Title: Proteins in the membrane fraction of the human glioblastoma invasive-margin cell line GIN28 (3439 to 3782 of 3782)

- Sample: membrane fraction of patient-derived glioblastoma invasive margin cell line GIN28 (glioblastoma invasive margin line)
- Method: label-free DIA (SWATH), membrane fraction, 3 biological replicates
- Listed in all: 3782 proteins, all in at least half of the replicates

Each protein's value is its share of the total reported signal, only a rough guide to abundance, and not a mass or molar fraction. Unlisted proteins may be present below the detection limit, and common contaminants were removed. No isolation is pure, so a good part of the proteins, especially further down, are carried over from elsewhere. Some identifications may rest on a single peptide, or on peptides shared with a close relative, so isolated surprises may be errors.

3439. CTPS2, CTP synthase 2: 14 ppm
3440. POLE3, DNA polymerase epsilon subunit 3: 14 ppm, found in 2 of 3
3441. DYNLT3, Dynein light chain Tctex-type 3: 14 ppm, found in 2 of 3
3442. MTMR6, Phosphatidylinositol-3,5-bisphosphate 3-phosphatase MTMR6: 14 ppm
3443. BABAM1, BRISC and BRCA1-A complex member 1: 14 ppm
3444. PRPF4, U4/U6 small nuclear ribonucleoprotein Prp4: 14 ppm, found in 2 of 3
3445. PLSCR3, Phospholipid scramblase 3: 14 ppm
3446. GTF2F1, General transcription factor IIF subunit 1: 14 ppm, found in 2 of 3
3447. FNTA, Protein farnesyltransferase/geranylgeranyltransferase type-1 subunit alpha: 14 ppm, found in 2 of 3
3448. AGRN, Agrin: 14 ppm
3449. PPP2R5C, Serine/threonine-protein phosphatase 2A 56 kDa regulatory subunit gamma isoform: 13 ppm, found in 2 of 3
3450. NECTIN3, Nectin-3: 13 ppm
3451. TMEM59, Transmembrane protein 59: 13 ppm
3452. POLR2H, DNA-directed RNA polymerases I, II, and III subunit RPABC3: 13 ppm, found in 2 of 3
3453. CD2BP2, CD2 antigen cytoplasmic tail-binding protein 2: 13 ppm, found in 2 of 3
3454. SLC16A2, Monocarboxylate transporter 8: 13 ppm, found in 2 of 3
3455. NOB1, RNA-binding protein NOB1: 13 ppm, found in 2 of 3
3456. SNF8, Vacuolar-sorting protein SNF8: 13 ppm, found in 2 of 3
3457. CCDC80, Coiled-coil domain-containing protein 80: 13 ppm
3458. PCM1, Pericentriolar material 1 protein: 13 ppm
3459. PPM1G, Protein phosphatase 1G: 13 ppm
3460. SMCHD1, Structural maintenance of chromosomes flexible hinge domain-containing protein 1: 13 ppm, found in 2 of 3
3461. ACBD3, Golgi resident protein GCP60: 13 ppm
3462. APOBEC3G, DNA dC->dU-editing enzyme APOBEC-3G: 13 ppm
3463. LRCH1, Leucine-rich repeat and calponin homology domain-containing protein 1: 13 ppm, found in 2 of 3
3464. SNX8, Sorting nexin-8: 13 ppm
3465. CCN4, CCN family member 4: 13 ppm, found in 2 of 3
3466. NOC2L, Nucleolar complex protein 2 homolog: 13 ppm, found in 2 of 3
3467. DOCK1, Dedicator of cytokinesis protein 1: 13 ppm, found in 2 of 3
3468. QNG1, Queuosine 5'-phosphate N-glycosylase/hydrolase: 13 ppm, found in 2 of 3
3469. RMC1, Regulator of MON1-CCZ1 complex: 13 ppm, found in 2 of 3
3470. MRPL32, Large ribosomal subunit protein bL32m: 13 ppm
3471. NUMBL, Numb-like protein: 13 ppm, found in 2 of 3
3472. HACD1, Very-long-chain (3R)-3-hydroxyacyl-CoA dehydratase 1: 13 ppm, found in 2 of 3
3473. PGM2, Phosphopentomutase: 13 ppm
3474. MRPS18C, Small ribosomal subunit protein bS18m: 13 ppm, found in 2 of 3
3475. ARFRP1, ADP-ribosylation factor-related protein 1: 13 ppm
3476. GLYR1, Cytokine-like nuclear factor N-PAC: 13 ppm, found in 2 of 3
3477. SLC17A5, Sialin: 13 ppm
3478. TGFB1, Transforming growth factor beta-1 proprotein: 13 ppm, found in 2 of 3
3479. PTCD2, Pentatricopeptide repeat-containing protein 2, mitochondrial: 13 ppm, found in 2 of 3
3480. FAM91A1, Protein FAM91A1: 13 ppm
3481. SLC25A29, Mitochondrial basic amino acids transporter: 13 ppm, found in 2 of 3
3482. DUSP12, Dual specificity protein phosphatase 12: 13 ppm, found in 2 of 3
3483. RHBDF2, Inactive rhomboid protein 2: 13 ppm, found in 2 of 3
3484. INPP5K, Inositol polyphosphate 5-phosphatase K: 13 ppm
3485. IGSF3, Immunoglobulin superfamily member 3: 13 ppm
3486. FADS3, Fatty acid desaturase 3: 13 ppm, found in 2 of 3
3487. SMN1, Survival motor neuron protein: 13 ppm, found in 2 of 3
3488. NRBP1, Nuclear receptor-binding protein: 12 ppm
3489. CNOT10, CCR4-NOT transcription complex subunit 10: 12 ppm
3490. MYL6B, Myosin light chain 6B: 12 ppm
3491. TMPPE, Transmembrane protein with metallophosphoesterase domain: 12 ppm
3492. PIGW, Glucosaminyl-phosphatidylinositol-acyltransferase PIGW: 12 ppm, found in 2 of 3
3493. CMTR1, Cap-specific mRNA (nucleoside-2'-O-)-methyltransferase 1: 12 ppm
3494. ARHGEF40, Rho guanine nucleotide exchange factor 40: 12 ppm
3495. THG1L, Probable tRNA(His) guanylyltransferase: 12 ppm
3496. PLEKHO2, Pleckstrin homology domain-containing family O member 2: 12 ppm, found in 2 of 3
3497. B3GALT6, Beta-1,3-galactosyltransferase 6: 12 ppm
3498. TPST1, Protein-tyrosine sulfotransferase 1: 12 ppm
3499. UBE2J1, Ubiquitin-conjugating enzyme E2 J1: 12 ppm
3500. MIA2, Melanoma inhibitory activity protein 2: 12 ppm
3501. EXT2, Exostosin-2: 12 ppm, found in 2 of 3
3502. EML1, Echinoderm microtubule-associated protein-like 1: 12 ppm
3503. TP53, Cellular tumor antigen p53: 12 ppm, found in 2 of 3
3504. SHKBP1, SH3KBP1-binding protein 1: 12 ppm
3505. ADI1, Acireductone dioxygenase: 12 ppm, found in 2 of 3
3506. GRAMD2B, GRAM domain-containing protein 2B: 12 ppm
3507. IFRD1, Interferon-related developmental regulator 1: 12 ppm, found in 2 of 3
3508. DUS2, tRNA-dihydrouridine(20) synthase [NAD(P)+]-like: 12 ppm, found in 2 of 3
3509. ATM, Serine-protein kinase ATM: 12 ppm
3510. BPHL, Serine hydrolase BPHL: 12 ppm
3511. ANAPC7, Anaphase-promoting complex subunit 7: 12 ppm
3512. COQ9, Ubiquinone biosynthesis protein COQ9, mitochondrial: 12 ppm, found in 2 of 3
3513. UXS1, UDP-glucuronic acid decarboxylase 1: 12 ppm
3514. SIDT2, SID1 transmembrane family member 2: 12 ppm
3515. FRMD6, FERM domain-containing protein 6: 12 ppm, found in 2 of 3
3516. NKAP, NF-kappa-B-activating protein: 12 ppm, found in 2 of 3
3517. RSL24D1, Probable ribosome biogenesis protein RLP24: 12 ppm, found in 2 of 3
3518. NOP10, H/ACA ribonucleoprotein complex subunit 3: 12 ppm, found in 2 of 3
3519. SMARCE1, SWI/SNF-related matrix-associated actin-dependent regulator of chromatin subfamily E member 1: 12 ppm, found in 2 of 3
3520. PTK2, Focal adhesion kinase 1: 12 ppm, found in 2 of 3
3521. FILIP1, Filamin-A-interacting protein 1: 12 ppm, found in 2 of 3
3522. NOP9, Nucleolar protein 9: 12 ppm
3523. BPNT1, 3'(2'),5'-bisphosphate nucleotidase 1: 12 ppm
3524. STX8, Syntaxin-8: 12 ppm, found in 2 of 3
3525. UBE2J2, Ubiquitin-conjugating enzyme E2 J2: 12 ppm
3526. NUP133, Nuclear pore complex protein Nup133: 12 ppm, found in 2 of 3
3527. MPI, Mannose-6-phosphate isomerase: 11 ppm
3528. SHQ1, Protein SHQ1 homolog: 11 ppm, found in 2 of 3
3529. APH1B, Gamma-secretase subunit APH-1B: 11 ppm, found in 2 of 3
3530. BTN3A2, Butyrophilin subfamily 3 member A2: 11 ppm, found in 2 of 3
3531. ALG13, UDP-N-acetylglucosamine transferase subunit ALG13: 11 ppm, found in 2 of 3
3532. ENOPH1, Enolase-phosphatase E1: 11 ppm, found in 2 of 3
3533. DDX31, ATP-dependent DNA helicase DDX31: 11 ppm, found in 2 of 3
3534. SLC35C1, GDP-fucose transporter 1: 11 ppm, found in 2 of 3
3535. PACC1, Proton-activated chloride channel: 11 ppm, found in 2 of 3
3536. SUPT4H1, Transcription elongation factor SPT4: 11 ppm, found in 2 of 3
3537. CTNNAL1, Alpha-catulin: 11 ppm
3538. TAOK1, Serine/threonine-protein kinase TAO1: 11 ppm, found in 2 of 3
3539. TMBIM1, Protein lifeguard 3: 11 ppm, found in 2 of 3
3540. DCUN1D5, DCN1-like protein 5: 11 ppm, found in 2 of 3
3541. POMGNT1, Protein O-linked-mannose beta-1,2-N-acetylglucosaminyltransferase 1: 11 ppm
3542. PTPMT1, Phosphatidylglycerophosphatase and protein-tyrosine phosphatase 1: 11 ppm
3543. TRIM56, E3 ubiquitin-protein ligase TRIM56: 11 ppm, found in 2 of 3
3544. HECTD1, E3 ubiquitin-protein ligase HECTD1: 11 ppm, found in 2 of 3
3545. WDR18, WD repeat-containing protein 18: 11 ppm, found in 2 of 3
3546. AACS, Acetoacetyl-CoA synthetase: 11 ppm, found in 2 of 3
3547. FBLIM1, Filamin-binding LIM protein 1: 11 ppm
3548. UBE2V2, Ubiquitin-conjugating enzyme E2 variant 2: 11 ppm
3549. PKN1, Serine/threonine-protein kinase N1: 11 ppm
3550. PDE6D, Retinal rod rhodopsin-sensitive cGMP 3',5'-cyclic phosphodiesterase subunit delta: 11 ppm, found in 2 of 3
3551. GNL1, Guanine nucleotide-binding protein-like 1: 11 ppm, found in 2 of 3
3552. RB1, Retinoblastoma-associated protein: 11 ppm, found in 2 of 3
3553. NKRF, NF-kappa-B-repressing factor: 11 ppm, found in 2 of 3
3554. POLD2, DNA polymerase delta subunit 2: 11 ppm
3555. RELA, Transcription factor p65: 11 ppm, found in 2 of 3
3556. MALSU1, Mitochondrial assembly of ribosomal large subunit protein 1: 11 ppm, found in 2 of 3
3557. AAMP, Angio-associated migratory cell protein: 11 ppm
3558. TLE3, Transducin-like enhancer protein 3: 11 ppm, found in 2 of 3
3559. DCTN3, Dynactin subunit 3: 11 ppm, found in 2 of 3
3560. ABCB10, ATP-binding cassette sub-family B member 10, mitochondrial: 11 ppm
3561. CLN3, Battenin: 11 ppm
3562. CASP6, Caspase-6: 11 ppm, found in 2 of 3
3563. MAPK9, Mitogen-activated protein kinase 9: 10 ppm
3564. EXOG, Nuclease EXOG, mitochondrial: 10 ppm, found in 2 of 3
3565. GOLGA1, Golgin subfamily A member 1: 10 ppm
3566. IPO8, Importin-8: 10 ppm
3567. NDUFAF1, Complex I intermediate-associated protein 30, mitochondrial: 10 ppm, found in 2 of 3
3568. SART1, U4/U6.U5 tri-snRNP-associated protein 1: 10 ppm, found in 2 of 3
3569. SETD3, Actin-histidine N-methyltransferase: 10 ppm, found in 2 of 3
3570. NOL9, Polynucleotide 5'-hydroxyl-kinase NOL9: 10 ppm, found in 2 of 3
3571. C2orf49, Ashwin: 10 ppm, found in 2 of 3
3572. INF2, Inverted formin-2: 10 ppm
3573. LEPROTL1, Leptin receptor overlapping transcript-like 1: 10 ppm, found in 2 of 3
3574. NOSIP, Nitric oxide synthase-interacting protein: 10 ppm, found in 2 of 3
3575. MED15, Mediator of RNA polymerase II transcription subunit 15: 10 ppm
3576. TBCE, Tubulin-specific chaperone E: 10 ppm, found in 2 of 3
3577. DGAT1, Diacylglycerol O-acyltransferase 1: 10 ppm, found in 2 of 3
3578. NCAPD3, Condensin-2 complex subunit D3: 9.9 ppm, found in 2 of 3
3579. GIPC2, PDZ domain-containing protein GIPC2: 9.8 ppm, found in 2 of 3
3580. CSTF3, Cleavage stimulation factor subunit 3: 9.8 ppm, found in 2 of 3
3581. TACC1, Transforming acidic coiled-coil-containing protein 1: 9.8 ppm, found in 2 of 3
3582. SLC30A5, Proton-coupled zinc antiporter SLC30A5: 9.8 ppm
3583. NTM, Neurotrimin: 9.8 ppm, found in 2 of 3
3584. PRORP, Mitochondrial ribonuclease P catalytic subunit: 9.8 ppm, found in 2 of 3
3585. OSMR, Oncostatin-M-specific receptor subunit beta: 9.7 ppm, found in 2 of 3
3586. PAWR, PRKC apoptosis WT1 regulator protein: 9.7 ppm
3587. CHCHD4, Mitochondrial intermembrane space import and assembly protein 40: 9.7 ppm
3588. TRIM4, E3 ubiquitin-protein ligase TRIM4: 9.7 ppm, found in 2 of 3
3589. RAVER1, Ribonucleoprotein PTB-binding 1: 9.7 ppm
3590. SEPTIN5, Septin-5: 9.7 ppm, found in 2 of 3
3591. JUP, Junction plakoglobin: 9.6 ppm, found in 2 of 3
3592. SEC61A2, Protein transport protein Sec61 subunit alpha isoform 2: 9.6 ppm
3593. CALHM1, Calcium homeostasis modulator protein 1: 9.6 ppm, found in 2 of 3
3594. NUDT1, Oxidized purine nucleoside triphosphate hydrolase: 9.6 ppm, found in 2 of 3
3595. PUM2, Pumilio homolog 2: 9.6 ppm
3596. RPP14, Ribonuclease P protein subunit p14: 9.5 ppm, found in 2 of 3
3597. ELP3, Elongator complex protein 3: 9.4 ppm, found in 2 of 3
3598. MIEN1, Migration and invasion enhancer 1: 9.4 ppm, found in 2 of 3
3599. SPIN1, Spindlin-1: 9.4 ppm
3600. USP12/USP46, Ubiquitin carboxyl-terminal hydrolase 12: 9.3 ppm
3601. MPV17L2, Mpv17-like protein 2: 9.3 ppm
3602. AURKAIP1, Small ribosomal subunit protein mS38: 9.3 ppm, found in 2 of 3
3603. ZFP91, E3 ubiquitin-protein ligase ZFP91: 9.3 ppm, found in 2 of 3
3604. MXRA7, Matrix-remodeling-associated protein 7: 9.2 ppm
3605. SEMA3C, Semaphorin-3C: 9.2 ppm, found in 2 of 3
3606. EIF2B4, Translation initiation factor eIF2B subunit delta: 9.2 ppm
3607. PHYH, Phytanoyl-CoA dioxygenase, peroxisomal: 9.2 ppm, found in 2 of 3
3608. LCP1, Plastin-2: 9.2 ppm, found in 2 of 3
3609. EIPR1, EARP and GARP complex-interacting protein 1: 9.2 ppm, found in 2 of 3
3610. CEP89, Centrosomal protein of 89 kDa: 9.2 ppm, found in 2 of 3
3611. DTX3L, E3 ubiquitin-protein ligase DTX3L: 9.2 ppm
3612. TPST2, Protein-tyrosine sulfotransferase 2: 9.1 ppm, found in 2 of 3
3613. METTL13, eEF1A lysine and N-terminal methyltransferase: 9.1 ppm, found in 2 of 3
3614. PPP2R5E, Serine/threonine-protein phosphatase 2A 56 kDa regulatory subunit epsilon isoform: 9 ppm
3615. SRFBP1, Serum response factor-binding protein 1: 9 ppm, found in 2 of 3
3616. PTGR3, Prostaglandin reductase 3: 8.9 ppm, found in 2 of 3
3617. ARL10, ADP-ribosylation factor-like protein 10: 8.9 ppm
3618. ST7, Suppressor of tumorigenicity 7 protein: 8.9 ppm
3619. NGLY1, Peptide-N(4)-(N-acetyl-beta-glucosaminyl)asparagine amidase: 8.9 ppm
3620. MGLL, Monoglyceride lipase: 8.9 ppm
3621. SFT2D2, Vesicle transport protein SFT2B: 8.9 ppm, found in 2 of 3
3622. IRF2BPL, Probable E3 ubiquitin-protein ligase IRF2BPL: 8.9 ppm
3623. DHDDS, Dehydrodolichyl diphosphate synthase complex subunit DHDDS: 8.9 ppm, found in 2 of 3
3624. NDST1, Bifunctional heparan sulfate N-deacetylase/N-sulfotransferase 1: 8.8 ppm, found in 2 of 3
3625. F11R, Junctional adhesion molecule A: 8.8 ppm, found in 2 of 3
3626. ACSF3, Malonate--CoA ligase ACSF3, mitochondrial: 8.8 ppm
3627. PPM1A, Protein phosphatase 1A: 8.8 ppm, found in 2 of 3
3628. CDH13, Cadherin-13: 8.7 ppm, found in 2 of 3
3629. PDCL, Phosducin-like protein: 8.7 ppm, found in 2 of 3
3630. SPNS1, Protein spinster homolog 1: 8.7 ppm, found in 2 of 3
3631. SMPD4, Sphingomyelin phosphodiesterase 4: 8.7 ppm, found in 2 of 3
3632. POP1, Ribonucleases P/MRP protein subunit POP1: 8.6 ppm, found in 2 of 3
3633. SPR, Sepiapterin reductase: 8.6 ppm
3634. DNTTIP1, Deoxynucleotidyltransferase terminal-interacting protein 1: 8.6 ppm, found in 2 of 3
3635. BRI3, Membrane protein BRI3: 8.5 ppm, found in 2 of 3
3636. TMEM237, Transmembrane protein 237: 8.5 ppm
3637. MON2, Protein MON2 homolog: 8.5 ppm, found in 2 of 3
3638. ALG3, Dol-P-Man:Man(5)GlcNAc(2)-PP-Dol alpha-1,3-mannosyltransferase: 8.4 ppm, found in 2 of 3
3639. USP33, Ubiquitin carboxyl-terminal hydrolase 33: 8.4 ppm
3640. ADCY9, Adenylate cyclase type 9: 8.4 ppm, found in 2 of 3
3641. TIMM17A, Mitochondrial import inner membrane translocase subunit Tim17-A: 8.3 ppm, found in 2 of 3
3642. SON, Protein SON: 8.3 ppm, found in 2 of 3
3643. CPS1, Carbamoyl-phosphate synthase [ammonia], mitochondrial: 8.3 ppm
3644. CHSY1, Chondroitin sulfate synthase 1: 8.3 ppm
3645. SPCS1, Signal peptidase complex subunit 1: 8.3 ppm, found in 2 of 3
3646. TRMT1L, tRNA (guanine(27)-N(2))-dimethyltransferase: 8.2 ppm, found in 2 of 3
3647. BNIP3L, BCL2/adenovirus E1B 19 kDa protein-interacting protein 3-like: 8.2 ppm, found in 2 of 3
3648. ANTXR1, Anthrax toxin receptor 1: 8.2 ppm, found in 2 of 3
3649. UNC93B1, Protein unc-93 homolog B1: 8.2 ppm, found in 2 of 3
3650. PIK3C3, Phosphatidylinositol 3-kinase catalytic subunit type 3: 8.2 ppm, found in 2 of 3
3651. PDGFC, Platelet-derived growth factor C: 8.2 ppm, found in 2 of 3
3652. WDFY2, WD repeat and FYVE domain-containing protein 2: 8.1 ppm, found in 2 of 3
3653. GTPBP6, Putative GTP-binding protein 6: 8.1 ppm
3654. OMA1, Metalloendopeptidase OMA1, mitochondrial: 8 ppm, found in 2 of 3
3655. TMEM161A, Transmembrane protein 161A: 8 ppm
3656. SLC66A3, Solute carrier family 66 member 3: 7.9 ppm, found in 2 of 3
3657. TRIP4, Activating signal cointegrator 1: 7.9 ppm, found in 2 of 3
3658. HTRA1, Serine protease HTRA1: 7.9 ppm, found in 2 of 3
3659. INTS13, Integrator complex subunit 13: 7.9 ppm, found in 2 of 3
3660. HDGFL3, Hepatoma-derived growth factor-related protein 3: 7.8 ppm, found in 2 of 3
3661. GPR180, Integral membrane protein GPR180: 7.8 ppm
3662. BABAM2, BRISC and BRCA1-A complex member 2: 7.8 ppm, found in 2 of 3
3663. ARIH2, E3 ubiquitin-protein ligase ARIH2: 7.8 ppm, found in 2 of 3
3664. FRYL, Protein furry homolog-like: 7.8 ppm, found in 2 of 3
3665. CRABP2, Cellular retinoic acid-binding protein 2: 7.8 ppm, found in 2 of 3
3666. TRMT112, Multifunctional methyltransferase subunit TRM112-like protein: 7.7 ppm, found in 2 of 3
3667. TOP3B, DNA topoisomerase 3-beta-1: 7.7 ppm, found in 2 of 3
3668. MYCBP2, E3 ubiquitin-protein ligase MYCBP2: 7.7 ppm, found in 2 of 3
3669. HPF1, Histone PARylation factor 1: 7.7 ppm, found in 2 of 3
3670. PTMA, Prothymosin alpha: 7.7 ppm, found in 2 of 3
3671. ATR, Serine/threonine-protein kinase ATR: 7.6 ppm, found in 2 of 3
3672. ARMC8, Armadillo repeat-containing protein 8: 7.6 ppm, found in 2 of 3
3673. PRSS23, Serine protease 23: 7.6 ppm, found in 2 of 3
3674. PBK, Lymphokine-activated killer T-cell-originated protein kinase: 7.6 ppm, found in 2 of 3
3675. DMAC2, Distal membrane-arm assembly complex protein 2: 7.5 ppm
3676. WDR44, WD repeat-containing protein 44: 7.5 ppm
3677. UBE2O, (E3-independent) E2 ubiquitin-conjugating enzyme: 7.5 ppm, found in 2 of 3
3678. PNO1, RNA-binding protein PNO1: 7.4 ppm, found in 2 of 3
3679. DDX56, Probable ATP-dependent RNA helicase DDX56: 7.4 ppm, found in 2 of 3
3680. MRPL30, Large ribosomal subunit protein uL30m: 7.4 ppm, found in 2 of 3
3681. MEMO1, Protein MEMO1: 7.3 ppm, found in 2 of 3
3682. PEMT, Phosphatidylethanolamine N-methyltransferase: 7.3 ppm, found in 2 of 3
3683. PPM1F, Protein phosphatase 1F: 7.3 ppm
3684. MAP3K7, Mitogen-activated protein kinase kinase kinase 7: 7.2 ppm
3685. TMEM50B, Transmembrane protein 50B: 7.2 ppm, found in 2 of 3
3686. NBR1, Next to BRCA1 gene 1 protein: 7.1 ppm, found in 2 of 3
3687. COX11, Cytochrome c oxidase assembly protein COX11, mitochondrial: 7 ppm
3688. MT1F, Metallothionein-1F: 7 ppm, found in 2 of 3
3689. CHPF2, Chondroitin sulfate glucuronyltransferase: 7 ppm, found in 2 of 3
3690. XPNPEP3, Xaa-Pro aminopeptidase 3: 7 ppm, found in 2 of 3
3691. XYLT1, Xylosyltransferase 1: 7 ppm, found in 2 of 3
3692. PLD2, Phospholipase D2: 6.9 ppm, found in 2 of 3
3693. MBOAT2, Membrane-bound glycerophospholipid O-acyltransferase 2: 6.9 ppm, found in 2 of 3
3694. UBAP2, Ubiquitin-associated protein 2: 6.9 ppm, found in 2 of 3
3695. PLIN2, Perilipin-2: 6.9 ppm, found in 2 of 3
3696. VPS11, Vacuolar protein sorting-associated protein 11 homolog: 6.9 ppm, found in 2 of 3
3697. KNTC1, Kinetochore-associated protein 1: 6.9 ppm, found in 2 of 3
3698. SUMF1, Formylglycine-generating enzyme: 6.9 ppm, found in 2 of 3
3699. MED24, Mediator of RNA polymerase II transcription subunit 24: 6.9 ppm, found in 2 of 3
3700. SAMHD1, Deoxynucleoside triphosphate triphosphohydrolase SAMHD1: 6.8 ppm, found in 2 of 3
3701. SLC35B1, Solute carrier family 35 member B1: 6.7 ppm
3702. EPN2, Epsin-2: 6.7 ppm, found in 2 of 3
3703. PRR11, Proline-rich protein 11: 6.7 ppm, found in 2 of 3
3704. SLC23A2, Solute carrier family 23 member 2: 6.7 ppm, found in 2 of 3
3705. THOC5, THO complex subunit 5: 6.6 ppm, found in 2 of 3
3706. SLCO3A1, Solute carrier organic anion transporter family member 3A1: 6.6 ppm, found in 2 of 3
3707. PIGO, GPI ethanolamine phosphate transferase 3, catalytic subunit: 6.5 ppm, found in 2 of 3
3708. KRI1, Protein KRI1 homolog: 6.4 ppm, found in 2 of 3
3709. TMEM147, BOS complex subunit TMEM147: 6.4 ppm
3710. SGPP1, Sphingosine-1-phosphate phosphatase 1: 6.3 ppm, found in 2 of 3
3711. TIPRL, TIP41-like protein: 6.3 ppm
3712. DMAC2L, ATP synthase subunit s, mitochondrial: 6.3 ppm, found in 2 of 3
3713. DDX49, Probable ATP-dependent RNA helicase DDX49: 6.2 ppm, found in 2 of 3
3714. BCL2L13, Bcl-2-like protein 13: 6 ppm, found in 2 of 3
3715. TSR2, Pre-rRNA-processing protein TSR2 homolog: 5.9 ppm, found in 2 of 3
3716. ANAPC2, Anaphase-promoting complex subunit 2: 5.9 ppm, found in 2 of 3
3717. FOCAD, Focadhesin: 5.9 ppm, found in 2 of 3
3718. GRB10, Growth factor receptor-bound protein 10: 5.9 ppm, found in 2 of 3
3719. CHCHD6, MICOS complex subunit MIC25: 5.9 ppm, found in 2 of 3
3720. FAM210B, Protein FAM210B, mitochondrial: 5.9 ppm
3721. CDK17, Cyclin-dependent kinase 17: 5.8 ppm, found in 2 of 3
3722. TAOK2, Serine/threonine-protein kinase TAO2: 5.7 ppm, found in 2 of 3
3723. SGF29, SAGA-associated factor 29: 5.7 ppm, found in 2 of 3
3724. CLCN6, H(+)/Cl(-) exchange transporter 6: 5.7 ppm, found in 2 of 3
3725. HOOK3, Protein Hook homolog 3: 5.7 ppm, found in 2 of 3
3726. PSME4, Proteasome activator complex subunit 4: 5.7 ppm, found in 2 of 3
3727. CHCHD7, Coiled-coil-helix-coiled-coil-helix domain-containing protein 7: 5.7 ppm
3728. PKP4, Plakophilin-4: 5.7 ppm
3729. PAAF1, Proteasomal ATPase-associated factor 1: 5.5 ppm, found in 2 of 3
3730. PHLDA1, Pleckstrin homology-like domain family A member 1: 5.5 ppm, found in 2 of 3
3731. EPS15, Epidermal growth factor receptor substrate 15: 5.5 ppm, found in 2 of 3
3732. FKBP15, FK506-binding protein 15: 5.4 ppm, found in 2 of 3
3733. MTMR1, Phosphatidylinositol-3-phosphate phosphatase MTMR1: 5.4 ppm, found in 2 of 3
3734. MTR, Methionine synthase: 5.3 ppm, found in 2 of 3
3735. MED27, Mediator of RNA polymerase II transcription subunit 27: 5.3 ppm, found in 2 of 3
3736. FBXL20, F-box/LRR-repeat protein 20: 5.2 ppm, found in 2 of 3
3737. PDCD2, Programmed cell death protein 2: 5.2 ppm, found in 2 of 3
3738. IKBKB, Inhibitor of nuclear factor kappa-B kinase subunit beta: 5.2 ppm, found in 2 of 3
3739. TP53RK, EKC/KEOPS complex subunit TP53RK: 5.1 ppm, found in 2 of 3
3740. TIMP2, Metalloproteinase inhibitor 2: 5 ppm, found in 2 of 3
3741. SLC41A3, Solute carrier family 41 member 3: 5 ppm, found in 2 of 3
3742. DCTN5, Dynactin subunit 5: 5 ppm, found in 2 of 3
3743. NEK9, Serine/threonine-protein kinase Nek9: 5 ppm, found in 2 of 3
3744. HSD17B7, 3-keto-steroid reductase/17-beta-hydroxysteroid dehydrogenase 7: 4.8 ppm, found in 2 of 3
3745. MTHFSD, Methenyltetrahydrofolate synthase domain-containing protein: 4.8 ppm, found in 2 of 3
3746. CCNH, Cyclin-H: 4.8 ppm, found in 2 of 3
3747. JPT1, Jupiter microtubule associated homolog 1: 4.8 ppm, found in 2 of 3
3748. TBC1D20, TBC1 domain family member 20: 4.8 ppm, found in 2 of 3
3749. COQ8B, Atypical kinase COQ8B, mitochondrial: 4.7 ppm, found in 2 of 3
3750. MAPK7, Mitogen-activated protein kinase 7: 4.6 ppm, found in 2 of 3
3751. ECSIT, Evolutionarily conserved signaling intermediate in Toll pathway, mitochondrial: 4.6 ppm, found in 2 of 3
3752. DHX33, ATP-dependent RNA helicase DHX33: 4.6 ppm, found in 2 of 3
3753. RBSN, Rabenosyn-5: 4.5 ppm, found in 2 of 3
3754. PUDP, Pseudouridine-5'-phosphatase: 4.5 ppm, found in 2 of 3
3755. TLCD3A, TLC domain-containing protein 3A: 4.5 ppm, found in 2 of 3
3756. EXT1, Exostosin-1: 4.5 ppm, found in 2 of 3
3757. LEPROT, Leptin receptor gene-related protein: 4.4 ppm, found in 2 of 3
3758. NAA35, N-alpha-acetyltransferase 35, NatC auxiliary subunit: 4.4 ppm, found in 2 of 3
3759. CNEP1R1, Nuclear envelope phosphatase-regulatory subunit 1: 4.4 ppm, found in 2 of 3
3760. RNF2, E3 ubiquitin-protein ligase RING2: 4.4 ppm, found in 2 of 3
3761. WDR6, tRNA (34-2'-O)-methyltransferase regulator WDR6: 4.2 ppm, found in 2 of 3
3762. DHX38, Pre-mRNA-splicing factor ATP-dependent RNA helicase PRP16: 4.1 ppm, found in 2 of 3
3763. MTERF3, Transcription termination factor 3, mitochondrial: 4.1 ppm, found in 2 of 3
3764. ERCC3, General transcription and DNA repair factor IIH helicase/translocase subunit XPB: 4.1 ppm, found in 2 of 3
3765. SAMD9L, Sterile alpha motif domain-containing protein 9-like: 4 ppm, found in 2 of 3
3766. DNAJB2, DnaJ homolog subfamily B member 2: 3.8 ppm, found in 2 of 3
3767. SLC49A4, Solute carrier family 49 member 4: 3.8 ppm, found in 2 of 3
3768. PALS1, Protein PALS1: 3.7 ppm, found in 2 of 3
3769. PCNX3, Pecanex-like protein 3: 3.6 ppm, found in 2 of 3
3770. STBD1, Starch-binding domain-containing protein 1: 3.6 ppm, found in 2 of 3
3771. CCM2, Cerebral cavernous malformations 2 protein: 3.5 ppm, found in 2 of 3
3772. LPGAT1, Acyl-CoA:lysophosphatidylglycerol acyltransferase 1: 3.5 ppm, found in 2 of 3
3773. PDSS2, All trans-polyprenyl-diphosphate synthase PDSS2: 3.4 ppm, found in 2 of 3
3774. PXMP4, Peroxisomal membrane protein 4: 3.3 ppm, found in 2 of 3
3775. SYDE1, Rho GTPase-activating protein SYDE1: 3.2 ppm, found in 2 of 3
3776. MORC2, ATPase MORC2: 3.2 ppm, found in 2 of 3
3777. PPP1R11, E3 ubiquitin-protein ligase PPP1R11: 3.1 ppm, found in 2 of 3
3778. CNOT11, CCR4-NOT transcription complex subunit 11: 2.8 ppm, found in 2 of 3
3779. TMEM50A, Transmembrane protein 50A: 2.8 ppm, found in 2 of 3
3780. HMMR, Hyaluronan mediated motility receptor: 2.7 ppm, found in 2 of 3
3781. TRMT2A, tRNA (uracil-5-)-methyltransferase homolog A: 2.6 ppm, found in 2 of 3
3782. HELZ, Probable helicase with zinc finger domain: 2.5 ppm, found in 2 of 3